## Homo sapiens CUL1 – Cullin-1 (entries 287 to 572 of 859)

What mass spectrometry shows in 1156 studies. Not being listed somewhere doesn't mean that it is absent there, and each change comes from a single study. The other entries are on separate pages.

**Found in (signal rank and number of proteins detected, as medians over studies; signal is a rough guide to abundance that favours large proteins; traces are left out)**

- KG-1a cells | no. 1600 of 6000 (1 study)
- metastatic tumor | no. 930 of 2100 (1 study)
- A431 cells | no. 1600 of 6200 (4 studies, 1500 to 2900)
- dental pulp stem cells | no. 1300 of 4400 (1 study)
- ACH-3P cells | no. 1000 of 2600 (1 study)
- pancreatic neuroendocrine neoplasm | no. 1700 of 7000 (1 study)
- OPM-2 cells | no. 1800 of 8100 (1 study)
- KM12C cells | no. 1700 of 6800 (1 study)
- iPSC-derived dopaminergic neurons | no. 1900 of 8800 (1 study)
- OCI-AML2 cells | no. 1500 of 5200 (2 studies, 1400 to 1600)
- MM.1S cells | no. 1500 of 5600 (8 studies, middle half 1300 to 1800)
- PC-3 cells | no. 1600 of 5800 (10 studies, middle half 1200 to 2300)
- OE33 cells | no. 1400 of 4600 (2 studies, 1300 to 1500)
- MEG-01 cells | no. 1800 of 7300 (2 studies, 1000 to 2500)
- SK-N-SH cells (Homo sapiens with Severe acute respiratory syndrome coronavirus 2) | no. 1400 of 4600 (1 study)
- brain endothelial cells | no. 1900 of 8500 (1 study)
- MCF-7 cells | no. 1500 of 5000 (27 studies, middle half 950 to 1900)
- OCI-AML3 cells | no. 1400 of 4300 (3 studies, 1100 to 2500)
- HEK293T cells (Homo sapiens with Severe acute respiratory syndrome coronavirus 2) | no. 1500 of 5200 (1 study)
- Caki-1 cells | no. 1200 of 3400 (1 study)
- EOL-1 cells | no. 1600 of 5900 (1 study)
- colon organoids | no. 1200 of 3300 (3 studies, 840 to 2100)
- RT-112 cells | no. 1100 of 2600 (1 study)
- gastric cancer cell lines | no. 1800 of 7500 (1 study)
- liver sinusoidal endothelial cells | no. 1700 of 6800 (1 study)
- bone marrow stromal stem cells | no. 1300 of 3700 (1 study)
- tumor | no. 1700 of 6200 (1 study)
- SiHa cells (Homo sapiens with Human papillomavirus type 16) | no. 1300 of 3900 (1 study)
- SKOV3-IP1 cells | no. 1700 of 6300 (1 study)
- A2780 cells | no. 1800 of 7300 (3 studies, 930 to 2000)
- Huh7 cells (Homo sapiens with Severe acute respiratory syndrome coronavirus 2) | no. 1600 of 5900 (2 studies, 1100 to 2200)
- skeletal muscle | no. 1200 of 3000 (9 studies, middle half 1200 to 1600)
- melanoma | no. 1800 of 7300 (3 studies, 1100 to 2600)
- NT2 cells | no. 1700 of 6100 (2 studies, 1500 to 1900)
- dermal lymphatic endothelial cells | no. 1500 of 4600 (1 study)
- peripheral blood mononuclear cells | no. 1700 of 6100 (4 studies, 1200 to 3300)
- Caco-2 cells | no. 1500 of 4900 (6 studies, 850 to 1800)
- valve interstitial cells | no. 1900 of 7600 (1 study)
- SK-N-BE(2) cells (Homo sapiens with Human alphaherpesvirus 3) | no. 1600 of 5600 (1 study)
- MOLT-4 cells | no. 1600 of 5600 (2 studies, 1300 to 2000)
- SKM-1 cells | no. 1700 of 6000 (1 study)
- HFF-1 cells (Homo sapiens with Human betaherpesvirus 5) | no. 1600 of 5100 (1 study)
- PSN1 cells | no. 2100 of 8900 (1 study)
- lung | no. 1700 of 5800 (5 studies, 1400 to 2800)
- kidney endothelial cells | no. 2000 of 8500 (1 study)
- T-ALL cells | no. 1900 of 7500 (1 study)
- DLD-1 cells | no. 1400 of 3800 (9 studies, middle half 1200 to 2100)
- cardiac endothelial cells | no. 2000 of 8400 (1 study)
- LM3 cells | no. 1600 of 5300 (1 study)
- B-ALL cells | no. 950 of 1800 (1 study)
- A549 cells | no. 1800 of 6300 (26 studies, middle half 990 to 2300)
- enteroids | no. 1800 of 6300 (1 study)
- OCI cells | no. 1200 of 2900 (1 study)
- iPSC-derived neurons | no. 1800 of 6800 (6 studies, 890 to 2000)
- SCaBER cells | no. 1600 of 5400 (1 study)
- HPAF-II cells | no. 1600 of 4900 (1 study)
- low-grade serous ovarian carcinoma cell lines | no. 1700 of 5500 (1 study)
- ovarian tumor | no. 1900 of 7300 (3 studies, 1500 to 2300)
- CHP-212 cells | no. 980 of 1900 (1 study)
- infected red blood cells (Plasmodium falciparum with Homo sapiens) | no. 980 of 1900 (1 study)
- HD-MB03 cells | no. 1500 of 4300 (2 studies, 1300 to 1600)
- UPMD2 cells | no. 1300 of 3200 (1 study)
- meibomian gland carcinoma cells | no. 1400 of 3800 (1 study)
- C-28/I2 cells | no. 1400 of 3800 (1 study)
- iPSC-derived cortical neurons | no. 1700 of 5500 (2 studies, 840 to 2500)
- ChiPS4 cells | no. 1400 of 3900 (1 study)
- QBI-293 cells | no. 1900 of 7000 (1 study)
- HUVEC | no. 1800 of 6500 (5 studies, 880 to 2900)
- liver endothelial cells | no. 2100 of 8400 (1 study)
- CHME3 cells | no. 1400 of 3800 (1 study)
- Capan-2 cells | no. 1600 of 4900 (1 study)
- lung endothelial cells | no. 2100 of 8500 (1 study)
- H4 neuroglioma cells | no. 1300 of 3500 (1 study)
- cerebral organoids | no. 1800 of 6100 (7 studies, 1300 to 2400)
- KGN cells | no. 1500 of 4100 (3 studies, 1400 to 2700)
- right atrium | no. 1700 of 5200 (2 studies, 1600 to 1700)
- PNT1A cells | no. 1700 of 5300 (1 study)
- 143B cells | no. 1600 of 4500 (1 study)
- BE(2)-C cells | no. 1700 of 5400 (2 studies, 1200 to 2200)
- brain microvascular endothelial cells | no. 1600 of 4900 (5 studies, 1200 to 1900)
- RPMI-8226 cells | no. 1800 of 6200 (2 studies, 1700 to 2000)
- neural stem cells | no. 2100 of 8400 (2 studies, 2000 to 2300)
- LN-229 cells | no. 1200 of 2900 (1 study)
- telencephalic organoids | no. 1800 of 5900 (1 study)
- cerebral cortex | no. 1700 of 5500 (4 studies, 1400 to 2000)
- blood outgrowth endothelial cells | no. 2100 of 8300 (1 study)
- MCF10A cells | no. 1800 of 6000 (8 studies, middle half 1300 to 2200)
- BT40 cells | no. 1600 of 4600 (1 study)
- A549 cells (Homo sapiens with Severe acute respiratory syndrome coronavirus 2) | no. 1500 of 4100 (4 studies, 530 to 2400)
- iPSC-derived cardiomyocyte differentiation culture | no. 1600 of 4400 (1 study)
- NCI-H292 cells | no. 1100 of 2000 (1 study)
- BT-474 cells | no. 1800 of 5800 (4 studies, 720 to 2400)
- CD4+CCR6+ T cells | no. 1700 of 5000 (1 study)
- NCH82 cells | no. 1200 of 2600 (1 study)
- RD cells | no. 2100 of 7700 (2 studies, 2000 to 2100)
- granulosa cells | no. 1700 of 5200 (2 studies)
- H441 cells | no. 2100 of 7600 (3 studies, 2000 to 2100)
- WM-266-4 cells | no. 1200 of 2500 (1 study)
- MelJuSo cells | no. 1700 of 5000 (2 studies, 1600 to 1800)
- THP-1 macrophages | no. 1700 of 4900 (7 studies, 440 to 3000)
- CD4+ T cells | no. 2100 of 7700 (3 studies, 1500 to 3300)
- Calu-3 cells | no. 2100 of 7400 (2 studies, 1300 to 2800)
- pluripotent stem cell-derived neurons | no. 1500 of 4100 (1 study)
- Jurkat cells | no. 1900 of 6300 (16 studies, middle half 1600 to 2300)
- HFF-1 cells | no. 1700 of 4700 (4 studies, 1300 to 2600)
- iPSC-derived cardiomyocytes | no. 1900 of 6000 (7 studies, 1400 to 2900)
- RERF-LC-KJ cells | no. 1400 of 3300 (1 study)
- Flp-In T-REx 293 cells | no. 2200 of 8300 (1 study)
- low-density neutrophils | no. 1400 of 3200 (1 study)
- NBL-S cells | no. 1500 of 3900 (1 study)
- LNCaP cells | no. 1900 of 6100 (6 studies, 870 to 2700)
- BT-20 cells | no. 1900 of 6000 (2 studies, 1200 to 2600)
- intestinal epithelial cell monolayers | no. 1800 of 5500 (1 study)
- blastocyst | no. 1900 of 5800 (1 study)
- H1792 cells | no. 1300 of 2900 (1 study)
- activated CD4+ T cells | no. 1400 of 3400 (1 study)
- SUP-T1 cells | no. 1400 of 3100 (1 study)
- MV4-11 cells | no. 2000 of 6300 (6 studies, 1700 to 2800)
- HMy2.C1R cells | no. 2200 of 7700 (1 study)
- brain | no. 1700 of 4700 (5 studies, 1100 to 2800)
- pheochromocytoma cells | no. 1500 of 3600 (1 study)
- bronchial epithelial cells (Homo sapiens with Severe acute respiratory syndrome coronavirus 2) | no. 1800 of 5400 (1 study)
- SK-MEL-2 cells | no. 2000 of 6600 (1 study)
- NCI-H2030 cells | no. 1900 of 5600 (2 studies, 1600 to 2200)
- MOLT-16 cells | no. 1500 of 3400 (1 study)
- SK-OV-3 cells | no. 1800 of 4900 (2 studies, 1700 to 1800)
- NCI-H660 cells | no. 2400 of 9500 (1 study)
- Tig120 fibroblasts | no. 1500 of 3500 (1 study)
- limbal epithelial stem cells | no. 1600 of 4100 (1 study)
- WPMY-1 cells | no. 1400 of 3100 (1 study)
- temporal cortex | no. 1800 of 4800 (2 studies, 1400 to 2200)
- T cells | no. 1600 of 4200 (6 studies, 1400 to 2000)
- interventricular septum | no. 1900 of 5400 (1 study)
- perirhinal cortex | no. 1800 of 4900 (1 study)
- LUHMES cells | no. 1800 of 4700 (2 studies, 1300 to 2200)
- cancer-associated fibroblasts | no. 2100 of 6700 (2 studies, 1200 to 3000)
- WaGa cells (Homo sapiens with Merkel cell polyomavirus) | no. 1700 of 4200 (1 study)
- hematopoietic stem cells | no. 1500 of 3500 (1 study)
- aortic endothelial cells | no. 2000 of 6100 (2 studies)
- esophagus | no. 2000 of 5800 (3 studies, 1100 to 3000)
- SK-MEL-239 cells | no. 1800 of 4700 (1 study)
- pancreatic stellate cells | no. 1700 of 4200 (1 study)
- naive T cells | no. 1900 of 5400 (1 study)
- bronchial epithelial cells (Homo sapiens with Severe acute respiratory syndrome-related coronavirus) | no. 1900 of 5400 (1 study)
- intrahepatic cholangiocarcinoma cell lines | no. 1300 of 2700 (1 study)
- colon cancer cells | no. 2000 of 6100 (1 study)
- keratinocytes | no. 1700 of 4100 (6 studies, 940 to 2500)
- dentate gyrus | no. 1800 of 4900 (1 study)
- VCaP cells | no. 2100 of 6300 (2 studies, 1800 to 2300)
- iPSC-derived midbrain progenitor cells | no. 2100 of 6700 (1 study)
- A375R cells | no. 2000 of 5600 (1 study)
- medulla oblongata | no. 1400 of 2900 (1 study)
- BJ-5ta cells | no. 2100 of 6400 (1 study)
- HSMM-C3 cells | no. 1700 of 4100 (1 study)
- OECM-1 cells | no. 2200 of 6700 (1 study)
- triple-negative breast cancer cells | no. 1300 of 2300 (1 study)
- anterior lens capsule | no. 2000 of 5500 (1 study)
- H1299 cells | no. 2300 of 7300 (3 studies, 2000 to 2500)
- monocyte-derived mature dendritic cells | no. 1700 of 3900 (1 study)
- RPE1 cells | no. 1600 of 3800 (4 studies, 1500 to 2200)
- OMM2.3 cells | no. 1500 of 3300 (1 study)
- brain organoids (Homo sapiens with Oropouche virus) | no. 1900 of 5200 (1 study)
- urinary bladder | no. 1800 of 4600 (1 study)
- meninges | no. 1400 of 2800 (2 studies, 970 to 1900)
- SK-HEP-1 cells | no. 1600 of 3600 (1 study)
- pluripotent stem cells | no. 2000 of 5600 (1 study)
- glioblastoma cells | no. 2200 of 6400 (5 studies, 630 to 3000)
- RCC4 cells | no. 2200 of 6300 (1 study)
- monocyte-derived mature dendritic cells (Homo sapiens with Human alphaherpesvirus 2) | no. 1700 of 3900 (1 study)
- stem cell-derived cardiomyocyte aggregates | no. 1700 of 4000 (1 study)
- skin tumor | no. 2200 of 6500 (1 study)
- breast cell lines | no. 1300 of 2300 (1 study)
- Purkinje cells | no. 1600 of 3400 (1 study)
- 22Rv1 cells | no. 2100 of 6000 (5 studies, 1900 to 2800)
- UMRC-2 cells | no. 1300 of 2400 (1 study)
- type 2 skeletal muscle fibers | no. 1200 of 1900 (1 study)
- neuroepithelial stem cells | no. 1600 of 3200 (1 study)
- bone marrow mesenchymal stromal cells | no. 2100 of 5800 (1 study)
- hippocampus | no. 1800 of 4200 (3 studies, 1700 to 2400)
- peripheral blood leukemia cells | no. 2100 of 5600 (3 studies, 1500 to 2600)
- memory T cells | no. 2000 of 5500 (1 study)
- endometrium | no. 1700 of 4000 (1 study)
- fibroblasts | no. 2300 of 6800 (5 studies, 1100 to 3000)
- occipital cortex | no. 1700 of 3800 (1 study)
- PC-3 and PC-3M cells | no. 1400 of 2600 (1 study)
- JSQ-3 cells | no. 1600 of 3300 (1 study)
- OKF6/TERT1 cells | no. 1800 of 4100 (1 study)
- pancreas | no. 2200 of 6200 (3 studies, 2000 to 2800)
- A549-ACE2 cells (Homo sapiens with Severe acute respiratory syndrome-related coronavirus) | no. 2100 of 5700 (1 study)
- VM-Cub-1 cells | no. 1400 of 2400 (1 study)
- myoblasts | no. 1400 of 2700 (2 studies, 1200 to 1700)
- MCF7-TR cells | no. 1600 of 3100 (1 study)
- dermal fibroblasts | no. 2100 of 5800 (7 studies, 1500 to 2800)
- skull | no. 1800 of 4200 (2 studies, 1300 to 2400)
- microglia | no. 2400 of 7200 (1 study)
- mature monocyte-derived dendritic cells (Homo sapiens with human herpesvirus 2) | no. 1800 of 3800 (1 study)
- 3D bone model | no. 1600 of 3300 (1 study)
- skin fibroblasts | no. 1900 of 4400 (7 studies, 990 to 2500)
- glioma stem cells | no. 2400 of 7000 (3 studies, 1200 to 2700)
- ventricular zone | no. 1400 of 2600 (1 study)
- colon | no. 1900 of 4400 (5 studies, 1400 to 2600)
- SNU-387 cells | no. 2300 of 6300 (2 studies, 2000 to 2500)
- OVCAR-3 cells | no. 2700 of 8700 (2 studies, 2300 to 3000)
- hepatic stellate cells | no. 2300 of 6400 (1 study)
- liver | no. 2000 of 4800 (17 studies, middle half 1700 to 2500)
- meningioma | no. 1300 of 2100 (1 study)
- AML cells | no. 2200 of 5800 (4 studies, 1400 to 3000)
- prostate | no. 2000 of 4700 (2 studies, 1700 to 2200)
- LP-1 cells | no. 2600 of 8100 (1 study)
- paraganglioma | no. 1700 of 3500 (1 study)
- acute myeloid leukemia cells | no. 1900 of 4300 (1 study)
- monocyte-derived mature dendritic cells (Homo sapiens with Human alphaherpesvirus 1) | no. 1800 of 3900 (1 study)
- SK-N-BE(2)-C cells | no. 2000 of 4700 (1 study)
- tumor interstitial fluid | no. 1400 of 2200 (1 study)
- induced regulatory T cells | no. 1700 of 3500 (1 study)
- AML blasts | no. 2200 of 5800 (2 studies, 1800 to 2600)
- mobilized peripheral blood CD34+ cells | no. 2700 of 8300 (1 study)
- glioblastoma tumor | no. 1600 of 3100 (1 study)
- lung adenocarcinoma cells | no. 2500 of 7100 (2 studies, 1400 to 3600)
- cortical plate | no. 1500 of 2600 (1 study)
- OMM2.5 cells | no. 1700 of 3400 (1 study)
- HepG2 cells | no. 2300 of 5800 (21 studies, middle half 1500 to 2400)
- myoblasts (Homo sapiens with Zika virus) | no. 1700 of 3300 (1 study)
- CD34+ bone marrow cells | no. 1900 of 4100 (1 study)
- entorhinal cortex | no. 2100 of 4800 (1 study)
- left ventricle | no. 2200 of 5600 (4 studies, 1500 to 4000)
- Huh7 xenograft tumor (Homo sapiens with Mus musculus) | no. 2000 of 4400 (1 study)
- breast tumor | no. 1900 of 4100 (3 studies, 1700 to 2000)
- RD cells (Homo sapiens with Enterovirus A71) | no. 1500 of 2600 (1 study)
- lung tumor | no. 2000 of 4700 (5 studies, 1200 to 4100)
- parietal cortex | no. 1800 of 3700 (1 study)
- SeAx cells | no. 1800 of 3500 (1 study)
- P12-ICHIKAWA cells | no. 1700 of 3300 (1 study)
- CD8+ CAR-T cells | no. 2400 of 6400 (1 study)
- choroid plexus organoids | no. 2400 of 6300 (1 study)
- colon submucosa/wall | no. 1600 of 3000 (1 study)
- urothelial tumor cells | no. 1800 of 3700 (1 study)
- soleus muscle | no. 2100 of 4700 (2 studies, 1400 to 2700)
- brainstem | no. 1900 of 4000 (1 study)
- colorectal tumor | no. 2100 of 5100 (4 studies, 1900 to 3100)
- endothelial colony forming cells | no. 2800 of 8300 (1 study)
- C1R cells | no. 1400 of 2200 (1 study)
- JHOC-5 cells | no. 2500 of 6900 (2 studies, 1800 to 3200)
- HFF-1 cells (Homo sapiens with Monkeypox virus) | no. 1700 of 3000 (1 study)
- SUIT-2 cells | no. 1400 of 2100 (1 study)
- cartilage chondrocytes | no. 1700 of 3100 (1 study)
- cholangiocytes | no. 2600 of 7500 (1 study)
- hepatic progenitor cells | no. 1800 of 3400 (1 study)
- synovial fibroblasts | no. 2400 of 6000 (1 study)
- epithelial cells | no. 1600 of 2900 (1 study)
- mature monocyte-derived dendritic cells | no. 1900 of 3800 (1 study)
- ovarian carcinoma | no. 2000 of 4400 (1 study)
- AC16 cells (Homo sapiens with Severe acute respiratory syndrome coronavirus 2) | no. 2000 of 4400 (1 study)
- pericytes | no. 2500 of 6500 (1 study)
- patient-derived tumoroids | no. 2500 of 6600 (1 study)
- CD4+ CAR-T cells | no. 2200 of 5100 (1 study)
- colon goblet cells | no. 2500 of 6800 (1 study)
- patient-derived glioblastoma cells | no. 2000 of 4100 (1 study)
- primary hepatocytes | no. 2300 of 5400 (2 studies, 1900 to 2700)
- T47D cells | no. 2100 of 4800 (7 studies, 620 to 2400)
- diffuse intrinsic pontine glioma cells | no. 1900 of 3800 (1 study)
- neutrophils | no. 1900 of 3900 (2 studies, 1200 to 2700)
- IMR-90 cells | no. 2700 of 7500 (1 study)
- cerebellum | no. 1900 of 3700 (5 studies, 1800 to 2300)
- prostate cancer organoids | no. 2600 of 7100 (1 study)
- EA.hy926 cells | no. 2800 of 7900 (2 studies, 2000 to 3500)
- SCC61 cells | no. 1800 of 3300 (1 study)
- epidermis | no. 1500 of 2200 (2 studies, 1300 to 1700)
- hTERT-BJ-5ta fibroblasts | no. 1500 of 2300 (1 study)
- internal thoracic artery endothelial cells | no. 1700 of 3000 (1 study)
- platelets | no. 1900 of 3500 (4 studies, 1200 to 2200)
- nasal epithelium ALI culture (Homo sapiens with Severe acute respiratory syndrome coronavirus 2) | no. 2100 of 4300 (1 study)
- nasal epithelium ALI culture | no. 2100 of 4300 (1 study)
- U2OS cells | no. 2400 of 5900 (14 studies, middle half 2000 to 2800)
- CA1 region of hippocampus | no. 2300 of 5300 (1 study)
- SF188 cells | no. 1700 of 2800 (1 study)
- colon mucosa | no. 2100 of 4600 (2 studies)
- iPSC-derived endothelial cells | no. 2600 of 6700 (1 study)
- frontal cortex | no. 2000 of 3900 (4 studies, 1800 to 2100)
- trophectoderm stem cells | no. 1700 of 3000 (1 study)
- skin | no. 2200 of 4700 (5 studies, 770 to 2700)
- DKFZ-BT66 cells | no. 2400 of 5700 (1 study)
- tear fluid | no. 1800 of 3200 (2 studies, 1700 to 1900)
- CD8+ T cells | no. 1700 of 2800 (2 studies, 1600 to 1700)
- KARPAS-45 cells | no. 1900 of 3400 (1 study)
- AMO-1 cells | no. 2000 of 3900 (2 studies, 1300 to 2800)